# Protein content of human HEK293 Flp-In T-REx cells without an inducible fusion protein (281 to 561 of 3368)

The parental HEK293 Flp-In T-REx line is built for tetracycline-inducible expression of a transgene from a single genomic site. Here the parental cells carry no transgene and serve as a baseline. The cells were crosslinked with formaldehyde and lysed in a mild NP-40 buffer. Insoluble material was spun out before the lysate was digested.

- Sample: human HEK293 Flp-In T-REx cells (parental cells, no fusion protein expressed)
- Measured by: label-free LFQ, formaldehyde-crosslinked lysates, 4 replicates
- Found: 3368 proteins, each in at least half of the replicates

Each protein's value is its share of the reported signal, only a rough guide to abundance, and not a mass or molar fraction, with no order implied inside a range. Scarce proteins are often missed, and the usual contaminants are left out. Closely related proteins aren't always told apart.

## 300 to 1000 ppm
- Alanine--tRNA ligase, cytoplasmic (AARS1)
- ATP-binding cassette sub-family E member 1 (ABCE1)
- Medium-chain specific acyl-CoA dehydrogenase, mitochondrial (ACADM)
- Fatty acid CoA ligase Acsl3 (ACSL3)
- Alpha-centractin (ACTR1A)
- Mitochondrial inner membrane m-AAA protease component AFG3L2 (AFG3L2)
- Acylglycerol kinase, mitochondrial (AGK)
- Alkyldihydroxyacetonephosphate synthase, peroxisomal (AGPS)
- A-kinase anchor protein 12 (AKAP12)
- Aldo-keto reductase family 1 member B1 (AKR1B1)
- Aldehyde dehydrogenase X, mitochondrial (ALDH1B1)
- Alpha-aminoadipic semialdehyde dehydrogenase (ALDH7A1)
- 4-trimethylaminobutyraldehyde dehydrogenase (ALDH9A1)
- Acidic leucine-rich nuclear phosphoprotein 32 family member B (ANP32B)
- Annexin A5 (ANXA5)
- Annexin A6 (ANXA6)
- Adipocyte plasma membrane-associated protein (APMAP)
- Coatomer subunit delta (ARCN1)
- Rho GDP-dissociation inhibitor 1 (ARHGDIA)
- Asparagine synthetase [glutamine-hydrolyzing] (ASNS)
- ATPase family AAA domain-containing protein 3A (ATAD3A)
- ATPase family AAA domain-containing protein 3B (ATAD3B)
- Plasma membrane calcium-transporting ATPase 1 (ATP2B1)
- ATP synthase F(1) complex subunit delta, mitochondrial (ATP5F1D)
- ATP synthase F(0) complex subunit g, mitochondrial (ATP5MG)
- ATP synthase peripheral stalk subunit d, mitochondrial (ATP5PD)
- Mitochondrial dicarboxylate carrier (B4DLN1)
- Large proline-rich protein BAG6 (BAG6)
- Mitotic checkpoint protein BUB3 (BUB3)
- F-actin-capping protein subunit beta (CAPZB)
- Carbonyl reductase [NADPH] 1 (CBR1)
- PAT complex subunit CCDC47 (CCDC47)
- Cyclin-dependent kinase 1 (CDK1)
- Cytoskeleton-associated protein 4 (CKAP4)
- Creatine kinase U-type, mitochondrial (CKMT1A)
- Chloride intracellular channel protein 1 (CLIC1)
- ATP-dependent Clp protease proteolytic subunit, mitochondrial (CLPP)
- ATP-dependent clpX-like chaperone, mitochondrial (CLPX)
- Clustered mitochondria protein homolog (CLUH)
- Protein canopy homolog 2 (CNPY2)
- Coatomer subunit beta (COPB1)
- Coatomer subunit beta' (COPB2)
- Coatomer subunit gamma-2 (COPG2)
- Carboxypeptidase D (CPD)
- Copine-3 (CPNE3)
- Cold shock domain-containing protein E1 (CSDE1)
- Cathepsin D (CTSD)
- Cytochrome c1, heme protein, mitochondrial (CYC1)
- Cytochrome c (CYCS)
- Aspartate--tRNA ligase, cytoplasmic (DARS1)
- Aspartate--tRNA ligase, mitochondrial (DARS2)
- L-xylulose reductase (DCXR)
- DNA damage-binding protein 1 (DDB1)
- Dolichyl-diphosphooligosaccharide--protein glycosyltransferase 48 kDa subunit (DDOST)
- ATP-dependent RNA helicase DDX1 (DDX1)
- Probable ATP-dependent RNA helicase DDX17 (DDX17)
- Spliceosome RNA helicase DDX39B (DDX39B)
- ATP-dependent RNA helicase A (DHX9)
- Epididymis luminal protein 189 (DKFZp686J1372)
- Dihydrolipoyllysine-residue acetyltransferase component of pyruvate dehydrogenase complex, mitochondrial (DLAT)
- Dihydrolipoyllysine-residue succinyltransferase component of 2-oxoglutarate dehydrogenase complex, mitochondrial (DLST)
- DnaJ homolog subfamily A member 1 (DNAJA1)
- DnaJ homolog subfamily C member 7 (DNAJC7)
- Dynamin-2 (DNM2)
- Dihydropyrimidinase-related protein 2 (DPYSL2)
- Desmoplakin (DSP)
- Deoxyuridine 5'-triphosphate nucleotidohydrolase, mitochondrial (DUT)
- Enoyl-CoA delta isomerase 1, mitochondrial (ECI1)
- Enoyl-CoA delta isomerase 2 (ECI2)
- Early endosome antigen 1 (EEA1)
- 116 kDa U5 small nuclear ribonucleoprotein component (EFTUD2)
- Eukaryotic translation initiation factor 1A, X-chromosomal (EIF1AX/EIF1AY)
- Eukaryotic translation initiation factor 2 subunit 3 (EIF2S3/EIF2S3B)
- Eukaryotic translation initiation factor 3 subunit C (EIF3C/EIF3CL)
- Eukaryotic translation initiation factor 3 subunit D (EIF3D)
- Eukaryotic translation initiation factor 3 subunit E (EIF3E)
- Eukaryotic translation initiation factor 3 subunit L (EIF3L)
- ER membrane protein complex subunit 1 (EMC1)
- Band 4.1-like protein 2 (EPB41L2)
- Epoxide hydrolase 1 (EPHX1)
- Erlin-2 (ERLIN2)
- Endoplasmic reticulum resident protein 29 (ERP29)
- Endoplasmic reticulum resident protein 44 (ERP44)
- S-formylglutathione hydrolase (ESD)
- Extended synaptotagmin-1 (ESYT1)
- Eukaryotic peptide chain release factor subunit 1 (ETF1)
- Fatty acid-binding protein 5 (FABP5)
- Phenylalanine--tRNA ligase beta subunit (FARSB)
- Fumarate hydratase, mitochondrial (FH)
- Peptidyl-prolyl cis-trans isomerase FKBP8 (FKBP8)
- FAD synthase (FLAD1)
- Filamin-B (FLNB)
- Fascin (FSCN1)
- Alpha-galactosidase A (GLA)
- GMP synthase [glutamine-hydrolyzing] (GMPS)
- GrpE protein homolog 1, mitochondrial (GRPEL1)
- Eukaryotic peptide chain release factor GTP-binding subunit ERF3A (GSPT1)
- Glutathione reductase, mitochondrial (GSR)
- Glutathione S-transferase omega-1 (GSTO1)
- Very-long-chain (3R)-3-hydroxyacyl-CoA dehydratase 3 (HACD3)
- Hydroxyacyl-coenzyme A dehydrogenase, mitochondrial (HADH)
- Trifunctional enzyme subunit beta, mitochondrial (HADHB)
- Hepatoma-derived growth factor (HDGF)
- Beta-hexosaminidase subunit beta (HEXB)
- Hexokinase-1 (HK1)
- HLA class I histocompatibility antigen, A alpha chain (HLA-A)
- High mobility group protein B2 (HMGB2)
- Heterogeneous nuclear ribonucleoprotein A1 (HNRNPA1/HNRNPA1L2)
- Heterogeneous nuclear ribonucleoprotein D0 (HNRNPD)
- Heterogeneous nuclear ribonucleoprotein H (HNRNPH1)
- Heterogeneous nuclear ribonucleoprotein K (HNRNPK)
- Heterogeneous nuclear ribonucleoprotein M (HNRNPM)
- Heterogeneous nuclear ribonucleoprotein U (HNRNPU)
- Hypoxanthine-guanine phosphoribosyltransferase (HPRT1)
- Very-long-chain 3-oxoacyl-CoA reductase (HSD17B12)
- E3 ubiquitin-protein ligase HUWE1 (HUWE1)
- Isoleucine--tRNA ligase, cytoplasmic (IARS1)
- Isocitrate dehydrogenase [NAD] subunit beta, mitochondrial (IDH3B)
- Cation-independent mannose-6-phosphate receptor (IGF2R)
- MICOS complex subunit MIC60 (IMMT)
- Ras GTPase-activating-like protein IQGAP1 (IQGAP1)
- Insulin receptor substrate 4 (IRS4)
- Integrin beta-1 (ITGB1)
- Isovaleryl-CoA dehydrogenase, mitochondrial (IVD)
- Jupiter microtubule associated homolog 1 (JPT1)
- Far upstream element-binding protein 2 (KHSRP)
- Kinesin-1 heavy chain (KIF5B)
- Importin subunit alpha-1 (KPNA2)
- Cytosol aminopeptidase (LAP3)
- Leucine--tRNA ligase, cytoplasmic (LARS1)
- Delta(14)-sterol reductase LBR (LBR)
- Microtubule-associated protein 1B (MAP1B)
- Microtubule-associated protein 4 (MAP4)
- Myristoylated alanine-rich C-kinase substrate (MARCKS)
- Methionine--tRNA ligase, cytoplasmic (MARS1)
- S-adenosylmethionine synthase isoform type-2 (MAT2A)
- Methylcrotonoyl-CoA carboxylase beta chain, mitochondrial (MCCC2)
- Malate dehydrogenase, cytoplasmic (MDH1)
- Monofunctional C1-tetrahydrofolate synthase, mitochondrial (MTHFD1L)
- N-alpha-acetyltransferase 15, NatA auxiliary subunit (NAA15)
- Nascent polypeptide-associated complex subunit alpha (NACA)
- Asparagine--tRNA ligase, cytoplasmic (NARS1)
- NADH dehydrogenase [ubiquinone] 1 alpha subcomplex assembly factor 2 (NDUFAF2)
- NADH-ubiquinone oxidoreductase 75 kDa subunit, mitochondrial (NDUFS1)
- NADH dehydrogenase [ubiquinone] iron-sulfur protein 2, mitochondrial (NDUFS2)
- NADH dehydrogenase [ubiquinone] iron-sulfur protein 3, mitochondrial (NDUFS3)
- NAD(P) transhydrogenase, mitochondrial (NNT)
- BOS complex subunit NOMO3 (NOMO3/NOMO2)
- Non-POU domain-containing octamer-binding protein (NONO)
- Nucleophosmin (NPM1)
- Vesicle-fusing ATPase (NSF)
- RNA cytosine C(5)-methyltransferase NSUN2 (NSUN2)
- Nuclear ubiquitous casein and cyclin-dependent kinase substrate 1 (NUCKS1)
- Acyl-coenzyme A diphosphatase NUDT19 (NUDT19)
- Nuclear pore membrane glycoprotein 210 (NUP210)
- 2-oxoglutarate dehydrogenase complex component E1 (OGDH)
- Dynamin-like GTPase OPA1, mitochondrial (OPA1)
- Protein-L-isoaspartate(D-aspartate) O-methyltransferase (PCMT1)
- Programmed cell death protein 5 (PDCD5)
- Programmed cell death 6-interacting protein (PDCD6IP)
- Phosphoribosylformylglycinamidine synthase (PFAS)
- Serine/threonine-protein phosphatase PGAM5, mitochondrial (PGAM5)
- Mitochondrial-processing peptidase subunit alpha (PMPCA)
- Polyribonucleotide nucleotidyltransferase 1, mitochondrial (PNPT1)
- Polymerase delta-interacting protein 2 (POLDIP2)
- NADPH--cytochrome P450 reductase (POR)
- Peptidyl-prolyl cis-trans isomerase F, mitochondrial (PPIF)
- Serine/threonine-protein phosphatase PP1-alpha catalytic subunit (PPP1CA)
- Serine/threonine-protein phosphatase 2A catalytic subunit beta isoform (PPP2CB)
- Protein arginine N-methyltransferase 1 (PRMT1)
- Pre-mRNA-processing-splicing factor 8 (PRPF8)
- Ribose-phosphate pyrophosphokinase 1 (PRPS1)
- Phosphoserine aminotransferase (PSAT1)
- Proteasome subunit alpha type-3 (PSMA3)
- Proteasome subunit alpha type-4 (PSMA4)
- Proteasome subunit alpha type-5 (PSMA5)
- Proteasome subunit alpha type-6 (PSMA6)
- Proteasome subunit alpha type-7 (PSMA7)
- Proteasome subunit beta type-1 (PSMB1)
- Proteasome subunit beta type-5 (PSMB5)
- 26S proteasome regulatory subunit 4 (PSMC1)
- 26S proteasome regulatory subunit 6A (PSMC3)
- 26S proteasome regulatory subunit 6B (PSMC4)
- 26S proteasome regulatory subunit 8 (PSMC5)
- 26S proteasome regulatory subunit 10B (PSMC6)
- 26S proteasome non-ATPase regulatory subunit 1 (PSMD1)
- 26S proteasome non-ATPase regulatory subunit 11 (PSMD11)
- 26S proteasome non-ATPase regulatory subunit 3 (PSMD3)
- 26S proteasome non-ATPase regulatory subunit 4 (PSMD4)
- 26S proteasome non-ATPase regulatory subunit 6 (PSMD6)
- Prothymosin alpha (PTMA)
- Tyrosine-protein phosphatase non-receptor type 1 (PTPN1)
- Pyrroline-5-carboxylate reductase 2 (PYCR2)
- Ras-related protein Rab-14 (RAB14)
- Ras-related protein Rab-18 (RAB18)
- Ras-related protein Rab-2A (RAB2A)
- Ran GTPase-activating protein 1 (RANGAP1)
- Ras-related protein Rap-1b (RAP1B/RAP1BL)
- Arginine--tRNA ligase, cytoplasmic (RARS1)
- Reticulocalbin-1 (RCN1)
- Reticulocalbin-2 (RCN2)
- Radixin (RDX)
- Large ribosomal subunit protein uL5 (RPL11)
- Large ribosomal subunit protein uL13 (RPL13A/RPL13AP3)
- Large ribosomal subunit protein eL14 (RPL14)
- Large ribosomal subunit protein eL15 (RPL15)
- Large ribosomal subunit protein eL20 (RPL18A)
- Large ribosomal subunit protein eL19 (RPL19)
- Large ribosomal subunit protein eL21 (RPL21)
- Large ribosomal subunit protein eL22 (RPL22)
- Large ribosomal subunit protein eL24 (RPL24)
- Large ribosomal subunit protein uL24 (RPL26)
- Large ribosomal subunit protein eL28 (RPL28)
- Large ribosomal subunit protein eL30 (RPL30)
- Large ribosomal subunit protein eL31 (RPL31)
- Large ribosomal subunit protein eL34 (RPL34)
- Large ribosomal subunit protein uL29 (RPL35)
- Large ribosomal subunit protein eL33 (RPL35A)
- Large ribosomal subunit protein eL36 (RPL36)
- Large ribosomal subunit protein uL6 (RPL9)
- Small ribosomal subunit protein eS10 (RPS10/RPS10P5)
- Small ribosomal subunit protein uS8 (RPS15A)
- Small ribosomal subunit protein eS17 (RPS17)
- Small ribosomal subunit protein uS10 (RPS20)
- Small ribosomal subunit protein uS12 (RPS23)
- Small ribosomal subunit protein eS25 (RPS25)
- Small ribosomal subunit protein eS27 (RPS27)
- Small ribosomal subunit protein eS6 (RPS6)
- Small ribosomal subunit protein eS7 (RPS7)
- Ribonucleoside-diphosphate reductase large subunit (RRM1)
- Reticulon-4 (RTN4)
- Phosphatidylinositol-3-phosphatase SAC1 (SACM1L)
- Serine--tRNA ligase, mitochondrial (SARS2)
- Secretory carrier-associated membrane protein 3 (SCAMP3)
- Sterol carrier protein 2 (SCP2)
- Vesicle-trafficking protein SEC22b (SEC22B)
- Translocation protein SEC63 homolog (SEC63)
- Splicing factor 3A subunit 1 (SF3A1)
- Splicing factor 3B subunit 1 (SF3B1)
- Splicing factor 3B subunit 3 (SF3B3)
- Monocarboxylate transporter 1 (SLC16A1)
- Neutral amino acid transporter B(0) (SLC1A5)
- Tricarboxylate transport protein, mitochondrial (SLC25A1)
- Amino acid transporter heavy chain SLC3A2 (SLC3A2)
- SRA stem-loop-interacting RNA-binding protein, mitochondrial (SLIRP)
- Structural maintenance of chromosomes protein 1A (SMC1A)
- Staphylococcal nuclease domain-containing protein 1 (SND1)
- Spectrin alpha chain, non-erythrocytic 1 (SPTAN1)
- Serine palmitoyltransferase 2 (SPTLC2)
- Hsc70-interacting protein (ST13/ST13P5/ST13P4)
- Stathmin (STMN1)
- Stomatin-like protein 2, mitochondrial (STOML2)
- Serine-threonine kinase receptor-associated protein (STRAP)
- E3 ubiquitin-protein ligase CHIP (STUB1)
- Activated RNA polymerase II transcriptional coactivator p15 (SUB1)
- Succinate--CoA ligase [ADP-forming] subunit beta, mitochondrial (SUCLA2)
- Succinate--CoA ligase [ADP/GDP-forming] subunit alpha, mitochondrial (SUCLG1)
- Protein SGT1 homolog (SUGT1)
- Small ubiquitin-related modifier 2 (SUMO2/SUMO4/SUMO3)
- Heterogeneous nuclear ribonucleoprotein Q (SYNCRIP)
- Nesprin-1 (SYNE1)
- Transgelin-2 (TAGLN2)
- Very-long-chain enoyl-CoA reductase (TECR)
- Transcription factor A, mitochondrial (TFAM)
- Transmembrane emp24 domain-containing protein 10 (TMED10)
- Thioredoxin-related transmembrane protein 1 (TMX1)
- Mitochondrial import receptor subunit TOM40 homolog (TOMM40)
- Mitochondrial import receptor subunit TOM70 (TOMM70)
- Tripeptidyl-peptidase 2 (TPP2)
- Translationally-controlled tumor protein (TPT1)
- Elongation factor Ts, mitochondrial (TSFM)
- Ubiquitin-associated protein 2-like (UBAP2L)
- Regulator of nonsense transcripts 1 (UPF1)
- Cytochrome b-c1 complex subunit Rieske, mitochondrial (UQCRFS1/UQCRFS1P1)
- Vesicle-associated membrane protein-associated protein A (VAPA)
- Synaptic vesicle membrane protein VAT-1 homolog (VAT1)
- Vinculin (VCL)
- Non-selective voltage-gated ion channel VDAC3 (VDAC3)
- Vacuolar protein sorting-associated protein 35 (VPS35)
- Exportin-1 (XPO1)
- 14-3-3 protein beta/alpha (YWHAB)